**Proteome of an Anaerobutyricum hallii and Marvinbryantia formatexigens co-culture grown on fructose (cell pellets) (1 to 331 of 1991)**

Two human gut Lachnospiraceae were grown together anaerobically in YCFA medium with fructose, and proteins were extracted from the cells. Marvinbryantia formatexigens is known for using formate and for its folate-dependent one-carbon metabolism. Anaerobutyricum hallii produces butyrate and can convert glycerol via a propanediol-utilization (Pdu) microcompartment. Proteins of both partners are pooled.

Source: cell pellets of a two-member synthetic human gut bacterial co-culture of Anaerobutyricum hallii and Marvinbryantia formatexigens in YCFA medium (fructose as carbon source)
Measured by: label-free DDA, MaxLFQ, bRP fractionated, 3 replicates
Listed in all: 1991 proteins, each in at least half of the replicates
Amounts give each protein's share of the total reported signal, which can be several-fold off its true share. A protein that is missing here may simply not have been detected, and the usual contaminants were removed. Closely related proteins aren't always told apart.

glyceraldehyde-3-phosphate dehydrogenase, type I (EET59266.1) from Marvinbryantia formatexigens: 25000 ppm; translation elongation factor Tu (EET58967.1) from Marvinbryantia formatexigens: 14000 ppm; acetyl-CoA C-acetyltransferase (WP_096238950.1): 13000 ppm; type I glyceraldehyde-3-phosphate dehydrogenase (WP_096239477.1): 13000 ppm; phosphoenolpyruvate carboxykinase (ATP) (EET59354.1) from Marvinbryantia formatexigens: 10000 ppm; fructose-1,6-bisphosphate aldolase, class II (EET62137.1) from Marvinbryantia formatexigens: 9700 ppm; hypothetical protein BRYFOR_09947 (EET58101.1) from Marvinbryantia formatexigens: 9100 ppm; pyruvate synthase (EET61258.1) from Marvinbryantia formatexigens: 8400 ppm; Phosphofructokinase (EET60015.1) from Marvinbryantia formatexigens: 7700 ppm; phosphoglycerate kinase (EET59267.1) from Marvinbryantia formatexigens: 7400 ppm; elongation factor Tu (WP_096241211.1) from Anaerobutyricum hallii: 7200 ppm; triose-phosphate isomerase (WP_005350609.1): 6500 ppm; enoyl-CoA hydratase (WP_096238951.1) from Anaerobutyricum hallii: 6400 ppm.
pyruvate:ferredoxin (flavodoxin) oxidoreductase (WP_096239028.1) from Anaerobutyricum hallii: 6200 ppm; electron transfer flavoprotein subunit beta/FixA family protein (WP_021906452.1) from Anaerobutyricum hallii: 6200 ppm; phosphate acetyltransferase (EET61714.1) from Marvinbryantia formatexigens: 6000 ppm; L-lactate dehydrogenase (EET61665.1) from Marvinbryantia formatexigens: 5800 ppm; hypothetical protein BRYFOR_09948 (EET58102.1) from Marvinbryantia formatexigens: 5700 ppm; DNA-binding protein HU (EET60556.1) from Marvinbryantia formatexigens: 5700 ppm; 30S ribosomal protein S5 (WP_021907837.1): 5600 ppm; propanediol/glycerol family dehydratase large subunit (WP_096241303.1) from Anaerobutyricum hallii: 5300 ppm; electron transfer flavoprotein subunit alpha/FixB family protein (WP_044921142.1): 5300 ppm; pterin binding enzyme (EET61671.1) from Marvinbryantia formatexigens: 5300 ppm; FAD binding domain protein (EET61656.1) from Marvinbryantia formatexigens: 5200 ppm; ribosomal protein L23 (EET60105.1) from Marvinbryantia formatexigens: 5100 ppm; phosphoglycerate kinase (WP_005350607.1): 5100 ppm.
ketol-acid reductoisomerase (WP_005346657.1) from Anaerobutyricum hallii: 4800 ppm; diol dehydratase small subunit (WP_096241301.1) from Anaerobutyricum hallii: 4800 ppm; hypothetical protein (WP_021907751.1): 4800 ppm; triose-phosphate isomerase (EET59268.1) from Marvinbryantia formatexigens: 4800 ppm; ribosomal protein L10 (EET60018.1) from Marvinbryantia formatexigens: 4700 ppm; 50S ribosomal protein L4 (WP_021907828.1): 4700 ppm; translation elongation factor Ts (EET61950.1) from Marvinbryantia formatexigens: 4700 ppm; 50S ribosomal protein L7/L12 (WP_096241089.1): 4500 ppm; Glu/Leu/Phe/Val dehydrogenase, dimerization domain protein (EET58217.1) from Marvinbryantia formatexigens: 4500 ppm; bifunctional 4-hydroxy-3-methylbut-2-enyl diphosphate reductase/30S ribosomal protein S1 (WP_096239574.1) from Anaerobutyricum hallii: 4400 ppm; putative ribosomal protein S1 (EET58162.1) from Marvinbryantia formatexigens: 4300 ppm; NADP-specific glutamate dehydrogenase (WP_096239467.1) from Anaerobutyricum hallii: 4200 ppm; ABC transporter, solute-binding protein (EET62624.1) from Marvinbryantia formatexigens: 4100 ppm.
6,7-dimethyl-8-ribityllumazine synthase (WP_096241399.1) from Anaerobutyricum hallii: 4100 ppm; FAD-binding oxidoreductase (WP_096239524.1): 4000 ppm; ribosomal protein S5 (EET60120.1) from Marvinbryantia formatexigens: 4000 ppm; 30S ribosomal protein S1 (WP_006858040.1) from Roseburia intestinalis: 3900 ppm; electron transfer flavoprotein subunit beta/FixA family protein (WP_006855163.1): 3800 ppm; phosphoenolpyruvate carboxykinase (ATP) (WP_096238871.1): 3700 ppm; pyruvate:ferredoxin (flavodoxin) oxidoreductase (WP_006857953.1) from Roseburia intestinalis: 3600 ppm; glycerol kinase GlpK (WP_096239004.1) from Anaerobutyricum hallii: 3600 ppm; dihydroxyacetone kinase subunit DhaK (WP_096239601.1) from Anaerobutyricum hallii: 3600 ppm; tetrahydrofolate dehydrogenase/cyclohydrolase, NAD(P)-binding domain protein (EET61666.1) from Marvinbryantia formatexigens: 3600 ppm; propanediol utilization microcompartment protein PduB (WP_021907063.1): 3600 ppm; acyl-CoA dehydrogenase (WP_021906453.1): 3600 ppm; hydrolyase, tartrate alpha subunit/fumarate domain protein, Fe-S type (EET61655.1) from Marvinbryantia formatexigens: 3500 ppm.
class II fructose-1,6-bisphosphate aldolase (WP_096239083.1) from Anaerobutyricum hallii: 3500 ppm; pyruvate phosphate dikinase, PEP/pyruvate binding domain protein (EET59803.1) from Marvinbryantia formatexigens: 3400 ppm, seen in 2 of 3; elongation factor Ts (WP_096239902.1): 3400 ppm; glucose-6-phosphate isomerase (WP_021907780.1) from Anaerobutyricum hallii: 3400 ppm; 2Fe-2S iron-sulfur cluster binding domain protein (EET61657.1) from Marvinbryantia formatexigens: 3300 ppm; aspartate-semialdehyde dehydrogenase (EET60933.1) from Marvinbryantia formatexigens: 3300 ppm; acetate kinase (EET61713.1) from Marvinbryantia formatexigens: 3200 ppm; cold-shock DNA-binding domain protein (EET62612.1) from Marvinbryantia formatexigens: 3200 ppm; NAD(P)/FAD-dependent oxidoreductase (WP_096241122.1) from Anaerobutyricum hallii: 3200 ppm; transketolase family protein (WP_096241215.1) from Anaerobutyricum hallii: 3200 ppm; Transketolase, pyridine binding domain protein (EET58420.1) from Marvinbryantia formatexigens: 3200 ppm; ribosomal protein S16 (EET61700.1) from Marvinbryantia formatexigens: 3100 ppm; 50S ribosomal protein L4 (EET60104.1) from Marvinbryantia formatexigens: 3100 ppm.
propanediol utilization microcompartment protein PduA (WP_005344403.1): 3100 ppm; diaminopimelate dehydrogenase (EET59782.1) from Marvinbryantia formatexigens: 3000 ppm; translation elongation factor G (EET58968.1) from Marvinbryantia formatexigens: 3000 ppm; ABC transporter, ATP-binding protein (EET58470.1) from Marvinbryantia formatexigens: 3000 ppm; DUF1667 domain-containing protein (WP_005347562.1): 2800 ppm; ribosomal subunit interface protein (EET59516.1) from Marvinbryantia formatexigens: 2800 ppm; ketol-acid reductoisomerase (EET59397.1) from Marvinbryantia formatexigens: 2700 ppm; trigger factor (WP_096239362.1) from Anaerobutyricum hallii: 2700 ppm; cytidylate kinase-like family protein (WP_096238934.1) from Anaerobutyricum hallii: 2700 ppm; propanediol/glycerol family dehydratase medium subunit (WP_096241302.1) from Anaerobutyricum hallii: 2700 ppm; ribosomal protein L18 (EET60119.1) from Marvinbryantia formatexigens: 2700 ppm; ribosomal protein L15 (EET60122.1) from Marvinbryantia formatexigens: 2700 ppm; Biotin-requiring enzyme, partial (EET58155.1) from Marvinbryantia formatexigens: 2700 ppm.
cobalt chelatase (CbiK) (EET62754.1) from Marvinbryantia formatexigens: 2600 ppm; CS5D02G425100.1.cds1: 2600 ppm; putative translation elongation factor G (EET60245.1) from Marvinbryantia formatexigens: 2600 ppm; conserved carboxylase domain protein (EET58157.1) from Marvinbryantia formatexigens: 2600 ppm; aldehyde dehydrogenase EutE (WP_021907072.1): 2600 ppm; 2,3-bisphosphoglycerate-independent phosphoglycerate mutase (EET59313.1) from Marvinbryantia formatexigens: 2600 ppm; bifunctional diaminohydroxyphosphoribosylaminopyrimidine deaminase/5-amino-6-(5-phosphoribosylamino)uracil reductase RibD (WP_096241401.1) from Anaerobutyricum hallii: 2600 ppm; chaperonin GroEL (WP_096240551.1) from Anaerobutyricum hallii: 2600 ppm; 50S ribosomal protein L19 (WP_021908291.1): 2600 ppm; 50S ribosomal protein L3 (WP_096241128.1): 2600 ppm; chaperonin GroEL (EET62364.1) from Marvinbryantia formatexigens: 2600 ppm; 3-hydroxybutyryl-CoA dehydrogenase (WP_005343419.1): 2500 ppm; pyruvate, phosphate dikinase (WP_096240195.1): 2500 ppm.
50S ribosomal protein L13 (WP_005344638.1): 2500 ppm; ribosomal protein L1 (EET59932.1) from Marvinbryantia formatexigens: 2400 ppm; HPr family phosphocarrier protein (WP_021907115.1): 2400 ppm; hydrolyase, tartrate beta subunit/fumarate domain protein, Fe-S type (EET61654.1) from Marvinbryantia formatexigens: 2400 ppm; trigger factor (EET58678.1) from Marvinbryantia formatexigens: 2400 ppm; ribosomal protein L7/L12 (EET60019.1) from Marvinbryantia formatexigens: 2400 ppm; 50S ribosomal protein L1 (WP_021906549.1): 2400 ppm; ribosomal protein L2 (EET60106.1) from Marvinbryantia formatexigens: 2400 ppm; methylglyoxal synthase (EET61468.1) from Marvinbryantia formatexigens: 2300 ppm; hypothetical protein (WP_021907125.1): 2300 ppm; 50S ribosomal protein L6 (WP_096241125.1) from Anaerobutyricum hallii: 2300 ppm; ribosome recycling factor (EET58803.1) from Marvinbryantia formatexigens: 2300 ppm; GGGtGRT protein (WP_096240224.1): 2300 ppm.
ribosomal protein L5 (EET60115.1) from Marvinbryantia formatexigens: 2300 ppm; 30S ribosomal protein S8 (WP_096241126.1) from Anaerobutyricum hallii: 2300 ppm; ribosomal protein S8 (EET60117.1) from Marvinbryantia formatexigens: 2300 ppm; ribosomal protein S4 (EET58976.1) from Marvinbryantia formatexigens: 2300 ppm; methylenetetrahydrofolate reductase (NAD(P)H) (EET62834.1) from Marvinbryantia formatexigens: 2300 ppm; 50S ribosomal protein L5 (WP_021907834.1): 2300 ppm; CS5B02G162800.1: 2200 ppm; 50S ribosomal protein L18 (WP_005347549.1): 2200 ppm; 50S ribosomal protein L30 (WP_005347554.1): 2200 ppm; 30S ribosomal protein S3 (WP_021907831.1): 2200 ppm; ribosomal protein L21 (EET58428.1) from Marvinbryantia formatexigens: 2200 ppm; GTP cyclohydrolase II (WP_096241400.1) from Anaerobutyricum hallii: 2200 ppm; DNA-directed RNA polymerase, alpha subunit (EET58975.1) from Marvinbryantia formatexigens: 2200 ppm.
30S ribosomal protein S7 (WP_005344954.1) from Anaerobutyricum hallii: 2100 ppm; DNA-directed RNA polymerase subunit alpha (WP_096241115.1) from Anaerobutyricum hallii: 2100 ppm; 50S ribosomal protein L10 (WP_096241090.1) from Anaerobutyricum hallii: 2100 ppm; ribosomal protein L24 (EET60114.1) from Marvinbryantia formatexigens: 2100 ppm; HU family DNA-binding protein (WP_005348434.1): 2100 ppm; aspartate-semialdehyde dehydrogenase (WP_021907265.1): 2100 ppm; cell wall-binding repeat protein (EET62068.1) from Marvinbryantia formatexigens: 2100 ppm; FGGY-family carbohydrate kinase (WP_096239235.1): 2100 ppm; ATP synthase F1, beta subunit (EET62599.1) from Marvinbryantia formatexigens: 2100 ppm; cell division protein FtsZ (EET60069.1) from Marvinbryantia formatexigens: 2100 ppm; 50S ribosomal protein L23 (WP_096241127.1): 2100 ppm; hypothetical protein BRYFOR_06255 (EET61572.1) from Marvinbryantia formatexigens: 2000 ppm; AbrB/MazE/SpoVT family DNA-binding domain-containing protein (WP_021906781.1): 2000 ppm.
50S ribosomal protein L15 (WP_005347555.1): 2000 ppm; 6-phosphofructokinase (WP_096239055.1) from Anaerobutyricum hallii: 2000 ppm; chaperone protein DnaK (EET60192.1) from Marvinbryantia formatexigens: 2000 ppm; ribosomal protein S7 (EET58969.1) from Marvinbryantia formatexigens: 2000 ppm; 50S ribosomal protein L24 (WP_044922584.1): 2000 ppm; phosphoenolpyruvate--protein phosphotransferase (WP_096240742.1) from Anaerobutyricum hallii: 2000 ppm; ribosomal protein S3 (EET60109.1) from Marvinbryantia formatexigens: 1900 ppm; trypsin (EET60645.1) from Marvinbryantia formatexigens: 1900 ppm; 30S ribosomal protein S13 (WP_021908065.1): 1900 ppm; elongation factor G (WP_096241212.1): 1800 ppm; 30S ribosomal protein S2 (WP_021907933.1): 1800 ppm; PTS mannose transporter subunit IIAB (WP_096239530.1) from Anaerobutyricum hallii: 1800 ppm; 50S ribosomal protein L2 (WP_021907829.1) from Anaerobutyricum hallii: 1800 ppm.
butyryl-CoA:acetate CoA-transferase (WP_096238955.1) from Anaerobutyricum hallii: 1800 ppm; 50S ribosomal protein L3 (EET60103.1) from Marvinbryantia formatexigens: 1700 ppm; 4Fe-4S binding domain protein (EET61662.1) from Marvinbryantia formatexigens: 1700 ppm; 30S ribosomal protein S13 (EET58978.1) from Marvinbryantia formatexigens: 1700 ppm; 4Fe-4S dicluster domain-containing protein (WP_021908208.1) from Anaerobutyricum hallii: 1700 ppm; rubredoxin (EET59003.1) from Marvinbryantia formatexigens: 1700 ppm; dihydrolipoamide acetyltransferase domain protein, partial (EET58195.1) from Marvinbryantia formatexigens: 1700 ppm; carboxyl transferase domain protein (EET58197.1) from Marvinbryantia formatexigens: 1700 ppm; hypothetical protein BRYFOR_09506 (EET58499.1) from Marvinbryantia formatexigens: 1700 ppm; UDP-glucose 4-epimerase (EET60072.1) from Marvinbryantia formatexigens: 1700 ppm; ribosome recycling factor (WP_021907224.1): 1700 ppm; ribosomal protein L30 (EET60121.1) from Marvinbryantia formatexigens: 1600 ppm; 3-oxoacyl-[acyl-carrier-protein] reductase (EET62672.1) from Marvinbryantia formatexigens: 1600 ppm.
electron transport complex, RnfABCDGE type, C subunit (EET62832.1) from Marvinbryantia formatexigens: 1600 ppm; Transketolase, thiamine diphosphate binding domain protein (EET58419.1) from Marvinbryantia formatexigens: 1600 ppm; FAD-dependent oxidoreductase (WP_005347560.1): 1600 ppm; 30S ribosomal protein S16 (WP_021908295.1): 1600 ppm; hypothetical protein BRYFOR_05741 (EET62078.1) from Marvinbryantia formatexigens: 1600 ppm; ABC transporter, solute-binding protein (EET62644.1) from Marvinbryantia formatexigens: 1500 ppm; ribosomal protein S10 (EET60102.1) from Marvinbryantia formatexigens: 1500 ppm; glucose-6-phosphate isomerase (EET62688.1) from Marvinbryantia formatexigens: 1500 ppm; threonine synthase (WP_096240912.1) from Anaerobutyricum hallii: 1500 ppm; AICARFT/IMPCHase bienzyme (EET61547.1) from Marvinbryantia formatexigens: 1500 ppm; polyribonucleotide nucleotidyltransferase (EET58206.1) from Marvinbryantia formatexigens: 1500 ppm; putative chlorophyll synthesis pathway protein BchC (EET60836.1) from Marvinbryantia formatexigens: 1500 ppm; 4Fe-4S binding domain protein (EET61660.1) from Marvinbryantia formatexigens: 1500 ppm.
30S ribosomal protein S15 (WP_021907117.1): 1400 ppm; ribosomal protein L9 (EET62771.1) from Marvinbryantia formatexigens: 1400 ppm; 50S ribosomal protein L11 (WP_005345699.1): 1400 ppm; phosphoribosylaminoimidazole carboxylase, catalytic subunit (EET59892.1) from Marvinbryantia formatexigens: 1400 ppm; dihydroxyacetone kinase subunit L (WP_021907691.1): 1400 ppm; 30S ribosomal protein S10 (WP_005347514.1): 1400 ppm; ATP synthase F1, alpha subunit (EET62601.1) from Marvinbryantia formatexigens: 1400 ppm; 2-dehydro-3-deoxyphosphogluconate aldolase/4-hydroxy-2-oxoglutarate aldolase (EET58798.1) from Marvinbryantia formatexigens: 1400 ppm; ribosomal protein L14 (EET60113.1) from Marvinbryantia formatexigens: 1300 ppm; single-strand binding family protein (EET58401.1) from Marvinbryantia formatexigens: 1300 ppm; ATP-dependent Clp endopeptidase, proteolytic subunit ClpP (EET58679.1) from Marvinbryantia formatexigens: 1300 ppm; ribosomal protein L19 (EET61695.1) from Marvinbryantia formatexigens: 1300 ppm; ribosomal protein L17 (EET58973.1) from Marvinbryantia formatexigens: 1300 ppm.
dihydrodipicolinate synthase (EET62219.1) from Marvinbryantia formatexigens: 1300 ppm; glutamate synthase (NADPH), homotetrameric (EET61609.1) from Marvinbryantia formatexigens: 1300 ppm; malic enzyme, NAD binding domain protein (EET62019.1) from Marvinbryantia formatexigens: 1300 ppm; phosphate acetyltransferase (WP_021908149.1): 1300 ppm; peptidylprolyl isomerase (WP_096239082.1): 1300 ppm; molecular chaperone DnaK (WP_096240408.1): 1300 ppm; transcription elongation factor GreA (WP_096238997.1): 1300 ppm; ribosomal protein S12 (EET58970.1) from Marvinbryantia formatexigens: 1300 ppm; hypothetical protein BRYFOR_08449 (EET59591.1) from Marvinbryantia formatexigens: 1200 ppm; ABC transporter, solute-binding protein (EET62789.1) from Marvinbryantia formatexigens: 1200 ppm; deoxyribose-phosphate aldolase (EET59614.1) from Marvinbryantia formatexigens: 1200 ppm; 2,3-bisphosphoglycerate-independent phosphoglycerate mutase (WP_096239478.1): 1200 ppm; pyruvate kinase (WP_096241194.1) from Anaerobutyricum hallii: 1200 ppm.
putative acetyl-CoA carboxylase, biotin carboxyl carrier protein (EET62674.1) from Marvinbryantia formatexigens: 1200 ppm; aldose 1-epimerase (EET59382.1) from Marvinbryantia formatexigens: 1200 ppm; 30S ribosomal protein S4 (WP_005344625.1): 1200 ppm; transketolase (WP_096241216.1) from Anaerobutyricum hallii: 1200 ppm; IMP cyclohydrolase-like protein (EET61546.1) from Marvinbryantia formatexigens: 1200 ppm; 50S ribosomal protein L16 (WP_021907832.1): 1100 ppm; IMP dehydrogenase (WP_021906718.1): 1100 ppm; putative IMP dehydrogenase (EET62369.1) from Marvinbryantia formatexigens: 1100 ppm; co-chaperonin GroES (EET62363.1) from Marvinbryantia formatexigens: 1100 ppm; cysteine-rich domain protein (EET61664.1) from Marvinbryantia formatexigens: 1100 ppm; hemerythrin HHE cation binding domain protein (EET60930.1) from Marvinbryantia formatexigens: 1100 ppm; hypothetical protein BRYFOR_07128 (EET61060.1) from Marvinbryantia formatexigens: 1100 ppm; polyribonucleotide nucleotidyltransferase (WP_096240249.1): 1100 ppm.
periplasmic binding protein (EET60829.1) from Marvinbryantia formatexigens: 1100 ppm; ribosomal protein S9 (EET60622.1) from Marvinbryantia formatexigens: 1100 ppm; [acyl-carrier-protein] S-malonyltransferase (EET62671.1) from Marvinbryantia formatexigens: 1100 ppm; adenylosuccinate synthase (WP_096239884.1): 1100 ppm; ferredoxin--NADP+ reductase, subunit alpha (EET61610.1) from Marvinbryantia formatexigens: 1100 ppm; iMP cyclohydrolase-like protein (WP_021908156.1): 1100 ppm; aconitase domain protein (EET60861.1) from Marvinbryantia formatexigens: 1000 ppm; phosphate acetyltransferase (WP_096241283.1) from Anaerobutyricum hallii: 1000 ppm; CS3B02G186100.1: 1000 ppm; receptor family ligand-binding protein (EET59606.1) from Marvinbryantia formatexigens: 1000 ppm; acyl-CoA dehydrogenase (WP_021907153.1): 1000 ppm; ribosomal protein L13 (EET60623.1) from Marvinbryantia formatexigens: 1000 ppm; electron transfer flavoprotein subunit beta/FixA family protein (WP_021907151.1): 1000 ppm.
30S ribosomal protein S9 (WP_005344640.1) from Anaerobutyricum hallii: 1000 ppm; hypothetical protein BRYFOR_08872 (EET59158.1) from Marvinbryantia formatexigens: 1000 ppm; pyruvate:ferredoxin (flavodoxin) oxidoreductase (WP_005929090.1) from Faecalibacterium prausnitzii: 1000 ppm; rubredoxin (EET59925.1) from Marvinbryantia formatexigens: 1000 ppm; 4-hydroxy-tetrahydrodipicolinate synthase (WP_096240845.1) from Anaerobutyricum hallii: 1000 ppm; 30S ribosomal protein S17 (EET60112.1) from Marvinbryantia formatexigens: 1000 ppm; site-specific recombinase, phage integrase family (EET58474.1) from Marvinbryantia formatexigens: 990 ppm; Methyl-viologen-reducing hydrogenase, delta subunit (EET61661.1) from Marvinbryantia formatexigens: 980 ppm; hypothetical protein BRYFOR_06342 (EET61659.1) from Marvinbryantia formatexigens: 980 ppm; adenylate kinase (EET60124.1) from Marvinbryantia formatexigens: 980 ppm; ATP-dependent Clp endopeptidase proteolytic subunit ClpP (WP_096239363.1) from Anaerobutyricum hallii: 980 ppm; putative leucine--tRNA ligase (EET62315.1) from Marvinbryantia formatexigens: 970 ppm; branched-chain amino acid aminotransferase (WP_096239112.1) from Anaerobutyricum hallii: 970 ppm.
argininosuccinate synthase (EET60211.1) from Marvinbryantia formatexigens: 970 ppm; 50S ribosomal protein L22 (WP_021907830.1): 970 ppm; 50S ribosomal protein L17 (WP_021908062.1): 960 ppm; 4Fe-4S binding domain protein (EET59189.1) from Marvinbryantia formatexigens: 960 ppm; ribosomal protein L6 (EET60118.1) from Marvinbryantia formatexigens: 950 ppm; ribosomal protein L11 (EET59931.1) from Marvinbryantia formatexigens: 950 ppm; S1 RNA binding domain protein (EET62158.1) from Marvinbryantia formatexigens: 930 ppm; bacterial transferase hexapeptide repeat protein (EET60937.1) from Marvinbryantia formatexigens: 930 ppm; DNA-directed RNA polymerase, beta subunit (EET60033.1) from Marvinbryantia formatexigens: 920 ppm; phosphoribosylaminoimidazolesuccinocarboxamide synthase (EET61188.1) from Marvinbryantia formatexigens: 920 ppm; S-ribosylhomocysteinase LuxS (EET61024.1) from Marvinbryantia formatexigens: 920 ppm; translation elongation factor P (EET58235.1) from Marvinbryantia formatexigens: 920 ppm; hypothetical protein BRYFOR_07284 (EET60821.1) from Marvinbryantia formatexigens: 920 ppm.
branched-chain-amino-acid transaminase (EET58215.1) from Marvinbryantia formatexigens: 910 ppm; 30S ribosomal protein S11 (WP_005344623.1): 910 ppm; R3H domain protein (EET58896.1) from Marvinbryantia formatexigens: 900 ppm; putative enoyl-[acyl-carrier-protein] reductase II (EET62670.1) from Marvinbryantia formatexigens: 900 ppm; ribosomal protein L22 (EET60108.1) from Marvinbryantia formatexigens: 890 ppm; iron-containing alcohol dehydrogenase (WP_021907062.1): 880 ppm; hypothetical protein BRYFOR_06428 (EET61745.1) from Marvinbryantia formatexigens: 870 ppm; hypothetical protein BRYFOR_07368 (EET60551.1) from Marvinbryantia formatexigens: 870 ppm; phosphoribosylformylglycinamidine synthase (EET62895.1) from Marvinbryantia formatexigens: 870 ppm; argininosuccinate synthase (WP_096240432.1): 860 ppm; Rubrerythrin (EET59573.1) from Marvinbryantia formatexigens: 860 ppm; sodium ion-translocating decarboxylase, beta subunit (EET58156.1) from Marvinbryantia formatexigens: 860 ppm; phosphoribosylaminoimidazolesuccinocarboxamide synthase (WP_096240966.1) from Anaerobutyricum hallii: 860 ppm.
lactoylglutathione lyase (WP_021906320.1): 860 ppm; adenylosuccinate synthase (EET61852.1) from Marvinbryantia formatexigens: 860 ppm; oxidoreductase NAD-binding domain protein (EET61658.1) from Marvinbryantia formatexigens: 850 ppm; glutamine--fructose-6-phosphate transaminase (isomerizing) (WP_096239108.1) from Anaerobutyricum hallii: 850 ppm; hypothetical protein BRYFOR_05240 (EET62889.1) from Marvinbryantia formatexigens: 850 ppm; threonine ammonia-lyase (EET61703.1) from Marvinbryantia formatexigens: 840 ppm; Formiminotransferase-cyclodeaminase (EET61667.1) from Marvinbryantia formatexigens: 840 ppm; 50S ribosomal protein L21 (WP_005343669.1): 840 ppm; BMC domain-containing protein (WP_021907074.1) from Anaerobutyricum hallii: 840 ppm; threonine synthase (EET59386.1) from Marvinbryantia formatexigens: 830 ppm; dihydroxy-acid dehydratase (WP_021907262.1): 830 ppm; glucose-1-phosphate adenylyltransferase (WP_005349454.1) from Anaerobutyricum hallii: 820 ppm; putative lysine--tRNA ligase (EET61131.1) from Marvinbryantia formatexigens: 820 ppm.
ribosomal protein S15 (EET58207.1) from Marvinbryantia formatexigens: 820 ppm; 3-phosphoserine/phosphohydroxythreonine transaminase (WP_006856993.1) from Roseburia intestinalis: 810 ppm; putative homoserine kinase (EET59507.1) from Marvinbryantia formatexigens: 810 ppm; Phosphofructokinase (EET58415.1) from Marvinbryantia formatexigens: 800 ppm; isoleucine--tRNA ligase (EET59594.1) from Marvinbryantia formatexigens: 800 ppm; acetyl-CoA carboxylase, biotin carboxylase subunit (EET62676.1) from Marvinbryantia formatexigens: 800 ppm; acetolactate synthase, large subunit, biosynthetic type (EET61012.1) from Marvinbryantia formatexigens: 790 ppm; thioredoxin (EET62080.1) from Marvinbryantia formatexigens: 780 ppm; ribosomal protein S2 (EET61949.1) from Marvinbryantia formatexigens: 780 ppm; peptidyl-prolyl cis-trans isomerase, cyclophilin-type (EET58655.1) from Marvinbryantia formatexigens: 770 ppm; diaminopimelate dehydrogenase (WP_096239177.1) from Anaerobutyricum hallii: 770 ppm; glycine hydroxymethyltransferase (EET58639.1) from Marvinbryantia formatexigens: 770 ppm; ribose-5-phosphate isomerase B (EET59599.1) from Marvinbryantia formatexigens: 760 ppm.
oxidoreductase, NAD-binding domain protein (EET60953.1) from Marvinbryantia formatexigens: 760 ppm; peptidylprolyl isomerase (WP_021907603.1): 750 ppm; MTA/SAH nucleosidase (EET60673.1) from Marvinbryantia formatexigens: 750 ppm; preprotein translocase, SecA subunit (EET59514.1) from Marvinbryantia formatexigens: 740 ppm; hypothetical protein BRYFOR_05184 (EET62833.1) from Marvinbryantia formatexigens: 740 ppm; glycosyl hydrolase family 3 N-terminal domain protein (EET60746.1) from Marvinbryantia formatexigens: 740 ppm; adenylate kinase (WP_096241119.1): 740 ppm; 50S ribosomal protein L4 (WP_006857867.1) from Roseburia intestinalis: 730 ppm, seen in 2 of 3; CS3B02G186000.1.cds1: 730 ppm; Creatinase (EET58236.1) from Marvinbryantia formatexigens: 710 ppm; O-acetylhomoserine aminocarboxypropyltransferase/cysteine synthase (WP_021907012.1): 710 ppm; 50S ribosomal protein L14 (WP_005347537.1): 710 ppm; response regulator receiver domain protein (EET62518.1) from Marvinbryantia formatexigens: 710 ppm.
hypothetical protein BRYFOR_08022 (EET59899.1) from Marvinbryantia formatexigens: 710 ppm; substrate-binding domain-containing protein (WP_096241174.1) from Anaerobutyricum hallii: 710 ppm; DNA-binding regulatory protein, YebC/PmpR family (EET61615.1) from Marvinbryantia formatexigens: 710 ppm; hypothetical protein BRYFOR_06070 (EET61878.1) from Marvinbryantia formatexigens: 700 ppm; electron transport complex subunit RsxC (WP_096239890.1) from Anaerobutyricum hallii: 700 ppm; transcription elongation factor GreA (EET61130.1) from Marvinbryantia formatexigens: 700 ppm; aminotransferase, acetylornithine/succinylornithine family (EET60216.1) from Marvinbryantia formatexigens: 700 ppm; pyruvate, phosphate dikinase (EET59939.1) from Marvinbryantia formatexigens: 700 ppm; molecular chaperone DnaK (WP_006857009.1) from Roseburia intestinalis: 700 ppm; nucleotide-binding protein (EET61440.1) from Marvinbryantia formatexigens: 690 ppm; pyridoxal 5'-phosphate synthase lyase subunit PdxS (WP_021907282.1): 690 ppm; 4-phosphoerythronate dehydrogenase (EET61015.1) from Marvinbryantia formatexigens: 690 ppm; SDR family oxidoreductase (WP_021906390.1): 690 ppm.
50S ribosomal protein L20 (WP_021908168.1): 690 ppm; YbaB/EbfC family nucleoid-associated protein (WP_006858706.1): 690 ppm; acetate kinase (WP_096239402.1) from Anaerobutyricum hallii: 680 ppm; LL-diaminopimelate aminotransferase (EET59847.1) from Marvinbryantia formatexigens: 680 ppm; beta-hydroxyacyl-(acyl-carrier-protein) dehydratase FabZ (EET62675.1) from Marvinbryantia formatexigens: 680 ppm; ABC transporter substrate-binding protein (WP_096239481.1) from Anaerobutyricum hallii: 680 ppm; 6-phosphofructokinase (EET61119.1) from Marvinbryantia formatexigens: 670 ppm; transporter substrate-binding domain-containing protein (WP_096239677.1) from Anaerobutyricum hallii: 670 ppm; phosphoglycerate dehydrogenase (WP_096240479.1): 670 ppm; carbamoyl-phosphate synthase, large subunit (EET61454.1) from Marvinbryantia formatexigens: 660 ppm; hypothetical protein BRYFOR_06346 (EET61663.1) from Marvinbryantia formatexigens: 660 ppm; L-arabinose isomerase (EET59792.1) from Marvinbryantia formatexigens: 660 ppm; hypothetical protein BRYFOR_08408 (EET59552.1) from Marvinbryantia formatexigens: 660 ppm.
aspartate kinase (WP_021908165.1): 660 ppm; ribosomal protein L16 (EET60110.1) from Marvinbryantia formatexigens: 660 ppm; cysteine synthase A (WP_096240281.1): 650 ppm; 3-isopropylmalate dehydratase, small subunit (EET59394.1) from Marvinbryantia formatexigens: 650 ppm; phospho-sugar mutase (WP_096239081.1) from Anaerobutyricum hallii: 650 ppm; transcription termination/antitermination factor NusG (WP_021906548.1): 650 ppm.

Glycolytic enzymes lead the list, among them glyceraldehyde-3-phosphate dehydrogenase, fructose-bisphosphate aldolase, phosphofructokinase and phosphoglycerate kinase. Further down are the glycerol/diol dehydratase, the PduB shell protein, glycerol kinase and dihydroxyacetone kinase, which make up the glycerol and propanediol machinery of A. hallii. Folate one-carbon enzymes, including a pterin-binding enzyme and methylene-tetrahydrofolate dehydrogenase/cyclohydrolase, are consistent with formate metabolism in M. formatexigens.